Prss59 – 1700074P13Rik protein, Mus musculus [Q9D9G7]

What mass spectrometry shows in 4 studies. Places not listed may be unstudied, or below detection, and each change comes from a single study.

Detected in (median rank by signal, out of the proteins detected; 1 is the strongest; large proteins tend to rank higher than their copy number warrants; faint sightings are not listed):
* testis | #2700 of 4700 (2 studies, 1800 to 3600)

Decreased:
* single pre-implantation mouse embryos | mTOR inhibitor (5 days) vs normal E4.5 | 4.1x (n=4)
* oocytes isolated from mouse ovaries | postnatal day 10 vs day 5 | 1.9x (n=6)